EMB2768 Tyrosine--tRNA ligase, chloroplastic/mitochondrial in Arabidopsis thaliana

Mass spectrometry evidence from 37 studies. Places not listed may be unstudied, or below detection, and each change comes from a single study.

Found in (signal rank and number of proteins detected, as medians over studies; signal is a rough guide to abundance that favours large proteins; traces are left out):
  seedling — no. 1500 of 4500 (12 studies, middle half 1200 to 1800)
  whole plant — no. 1700 of 4600 (5 studies, 1200 to 3800)
  seedling (Arabidopsis thaliana with Actinacidiphila bryophytorum) — no. 1200 of 2400 (1 study)
  seedling (Arabidopsis thaliana with Actinacidiphila cocklensis) — no. 1300 of 2400 (1 study)
  shoot — no. 1800 of 4400 (5 studies, 1600 to 2200)
  rosette — no. 1700 of 3800 (3 studies, 1300 to 1700)
  seed — no. 2500 of 7800 (1 study)
  leaf — no. 1600 of 2800 (9 studies, middle half 860 to 1800)
  leaf epidermis — no. 2200 of 3700 (1 study)
  root — no. 4900 of 7600 (3 studies, 4100 to 5100)

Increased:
  24 h white light vs 0 h (etiolated), in whole seedlings of Arabidopsis thaliana Col-0 grown 3 days in the dark: 1.7x (n=3)
  72 h white light vs 0 h (etiolated), in whole seedlings of Arabidopsis thaliana Col-0 grown 3 days in the dark: 4.1x (n=3)
  96 h white light vs 0 h (etiolated), in whole seedlings of Arabidopsis thaliana Col-0 grown 3 days in the dark: 4.5x (n=3)

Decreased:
  lincomycin vs untreated, in Col-0, in 6-day-old Arabidopsis thaliana Col-0 seedlings: 2.1x (n=3)

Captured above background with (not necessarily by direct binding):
  histone H2B-TurboID pull-down vs nuclear TurboID-YFP control, in biotin-labelled streptavidin pull-downs from transgenic Arabidopsis thaliana seedlings expressing nuclear TurboID-YFP: 3.2x (n=3)